## Anaerobutyricum hallii single-strain cultures: wheat straw fiber versus fructose as carbon source

Anaerobutyricum hallii (formerly Eubacterium hallii) is a gut anaerobe that makes butyrate from sugars and from lactate plus acetate, and can ferment glycerol and 1,2-propanediol through a microcompartment-based pathway, with 1,2-propanediol yielding propionate. Pure cultures of the strain were grown in YCFA medium with either 0.5% wheat straw fiber or fructose as the added carbon source, and cell pellets were compared.

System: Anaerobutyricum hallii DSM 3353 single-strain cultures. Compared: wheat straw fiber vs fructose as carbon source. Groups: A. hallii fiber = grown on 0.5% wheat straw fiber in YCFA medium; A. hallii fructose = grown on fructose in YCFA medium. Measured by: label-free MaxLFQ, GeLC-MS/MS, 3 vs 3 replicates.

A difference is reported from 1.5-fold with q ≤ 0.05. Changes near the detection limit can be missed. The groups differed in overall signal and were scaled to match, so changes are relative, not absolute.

Of 396 proteins compared, 39 were higher and 47 lower in “A. hallii fiber” than in “A. hallii fructose”.

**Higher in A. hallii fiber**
- WP_005349917.1 (sodium ion-translocating decarboxylase subunit beta): 4.8×, q=0.005
- WP_021907266.1 (mechanosensitive ion channel): 4.1×, q=0.04
- WP_021907531.1 (S-ribosylhomocysteine lyase): 4.1×, q=0.004
- WP_021906775.1 (citrate/2-methylcitrate synthase): 3.5×, q=0.006
- WP_096239069.1 (1-phosphofructokinase): 3.2×, q=0.009
- WP_096240949.1 (hypothetical protein): 3×, q=0.008
- WP_096240263.1 (D-alanyl-D-alanine carboxypeptidase): 2.8×, q=0.009
- WP_096240716.1 (biotin/lipoyl-binding protein): 2.6×, q=0.02
- WP_055297959.1 (PH domain-containing protein): 2.6×, q=0.009
- WP_005344640.1 (30S ribosomal protein S9): 2.6×, q=0.01
- WP_021908208.1 (4Fe-4S dicluster domain-containing protein): 2.4×, q=0.03
- WP_096239413.1 (DUF4366 domain-containing protein): 2.4×, q=0.04
- WP_096239729.1 (2-hydroxyacyl-CoA dehydratase): 2.3×, q=0.02
- WP_096239614.1 (translation initiation factor IF-2): 2.3×, q=0.02
- WP_096240715.1 (oxaloacetate decarboxylase subunit alpha): 2.3×, q=0.02
- WP_096239112.1 (branched-chain amino acid aminotransferase): 2.2×, q=0.04
- WP_096239031.1 (glutamate synthase subunit beta): 2.2×, q=0.04
- WP_096240718.1 (carboxyl transferase): 2.1×, q=0.04
- WP_096239332.1 (aminotransferase): 2.1×, q=0.05
- WP_096240934.1 (transglycosylase): 2.1×, q=0.02
- WP_096239879.1 (HD domain-containing protein): 2×, q=0.05
- WP_096239677.1 (transporter substrate-binding domain-containing protein): 1.9×, q=0.05
- WP_096241381.1 (penicillin-binding protein): 1.9×, q=0.04
- WP_096239481.1 (ABC transporter substrate-binding protein): 1.9×, q=0.05
- WP_096240863.1 (biosynthetic-type acetolactate synthase large subunit): 1.8×, q=0.05

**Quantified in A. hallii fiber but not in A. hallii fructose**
- WP_123864865.1 (hypothetical protein): 3/3 replicates
- WP_096240285.1 (sigma-70 family RNA polymerase sigma factor): 3/3 replicates
- WP_096240283.1 (hypothetical protein): 3/3 replicates
- WP_096239398.1 (3-isopropylmalate dehydratase small subunit): 3/3 replicates
- WP_096241325.1 (L-lactate dehydrogenase): 3/3 replicates
- WP_096241605.1 (N-acetylmannosamine-6-phosphate 2-epimerase): 3/3 replicates
- WP_096241091.1 (PDZ domain-containing protein): 3/3 replicates
- WP_096239501.1 (molybdopterin dehydrogenase): 3/3 replicates
- WP_096239878.1 (LTA synthase family protein): 3/3 replicates
- WP_096239830.1 (ferrous iron transport protein B): 3/3 replicates
- WP_096239322.1 (FtsW/RodA/SpoVE family cell cycle protein): 3/3 replicates
- WP_096241372.1 (ammonium transporter): 3/3 replicates
- WP_096240230.1 (type IA DNA topoisomerase): 3/3 replicates
- WP_096239839.1 (ABC transporter ATP-binding protein): 3/3 replicates

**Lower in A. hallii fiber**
- WP_096239088.1 (ABC transporter substrate-binding protein): 20×, q=0.008
- WP_096239564.1 (elongation factor G): 17×, q=0.0001
- WP_096239530.1 (PTS mannose transporter subunit IIAB): 12×, q=0.0003
- WP_096239402.1 (acetate kinase): 9.2×, q=0.0003
- WP_096239004.1 (glycerol kinase GlpK): 8×, q=0.002
- WP_096241102.1 (FAD-dependent oxidoreductase): 7.2×, q=0.002
- WP_096239531.1 (PTS mannose/fructose/sorbose transporter family subunit IID): 6.7×, q=0.01
- WP_096241300.1 (diol dehydratase reactivase subunit alpha): 6.5×, q=0.003
- WP_096241302.1 (propanediol/glycerol family dehydratase medium subunit): 5.1×, q=0.007
- WP_096241299.1 (BMC domain-containing protein): 4.7×, q=0.007
- WP_096240864.1 (hydratase): 4.6×, q=0.002
- WP_021908331.1 (F0F1 ATP synthase subunit beta): 4.5×, q=0.02
- WP_021907073.1 (NADH dehydrogenase): 4.5×, q=0.006
- WP_096241303.1 (propanediol/glycerol family dehydratase large subunit): 4.4×, q=0.009
- WP_096238934.1 (cytidylate kinase-like family protein): 4.3×, q=0.02
- WP_096238979.1 (hydroxymethylbilane synthase): 4.3×, q=0.02
- WP_096241314.1 (Ig-like domain-containing protein): 4×, q=0.04
- WP_096241301.1 (diol dehydratase small subunit): 3.6×, q=0.007
- WP_096240447.1 (amino acid ABC transporter permease): 3.6×, q=0.009
- WP_096240874.1 (RNA-binding transcriptional accessory protein): 3.6×, q=0.008
- WP_096238937.1 (hypothetical protein): 3.6×, q=0.02
- WP_096239601.1 (dihydroxyacetone kinase subunit DhaK): 3.3×, q=0.01
- WP_096239074.1 (methionine adenosyltransferase): 3.1×, q=0.02
- WP_096239080.1 (proline--tRNA ligase): 2.9×, q=0.01
- WP_096239570.1 (thioether cross-link-forming SCIFF peptide maturase): 2.9×, q=0.009
- WP_096239721.1 (alanine:cation symporter family protein): 2.7×, q=0.04
- WP_096241122.1 (NAD(P)/FAD-dependent oxidoreductase): 2.6×, q=0.009
- WP_096239455.1 (4Fe-4S binding protein): 2.4×, q=0.03
- WP_021907074.1 (BMC domain-containing protein): 2.4×, q=0.04
- WP_096239412.1 (DNA helicase PcrA): 2.4×, q=0.03
- WP_096241187.1 (oligopeptide transporter, OPT family): 2.4×, q=0.04
- WP_096239890.1 (electron transport complex subunit RsxC): 2.3×, q=0.05
- WP_096241644.1 (tRNA (N6-isopentenyl adenosine(37)-C2)-methylthiotransferase MiaB): 2.3×, q=0.04
- WP_096241377.1 (glucose-1-phosphate adenylyltransferase subunit GlgD): 2.2×, q=0.03
- WP_096241090.1 (50S ribosomal protein L10): 2.1×, q=0.05
- WP_096241365.1 (leucyl aminopeptidase): 2.1×, q=0.05
- WP_096241289.1 (DEAD/DEAH box helicase): 2.1×, q=0.04
- WP_096239454.1 (NADH-quinone oxidoreductase subunit NuoF): 2.1×, q=0.03
- WP_096241283.1 (phosphate acetyltransferase): 2×, q=0.04
- WP_096239021.1 (phenylalanine--tRNA ligase subunit beta): 1.9×, q=0.04

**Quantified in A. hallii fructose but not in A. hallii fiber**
- WP_096241174.1 (substrate-binding domain-containing protein): 3/3 replicates
- WP_096239089.1 (ABC transporter ATP-binding protein): 3/3 replicates
- WP_096239525.1 (nickel-dependent lactate racemase): 3/3 replicates
- WP_096240853.1 (UDP-glucose--hexose-1-phosphate uridylyltransferase): 3/3 replicates
- WP_096239554.1 (glycosyl transferase family 2): 3/3 replicates
- WP_096241173.1 (sugar ABC transporter ATP-binding protein): 3/3 replicates
- WP_096241392.1 (ATP synthase F1 subunit gamma): 3/3 replicates

Several proteins of the propanediol/glycerol utilization system are lower on fiber, including the diol dehydratase subunits, its reactivase and microcompartment shell (BMC) proteins, along with glycerol kinase, dihydroxyacetone kinase and a mannose-family PTS transporter. Subunits of a sodium-pumping decarboxylase and oxaloacetate decarboxylase are higher on fiber. An elongation factor G entry dropping many-fold is unusual for a translation factor and should be read with caution.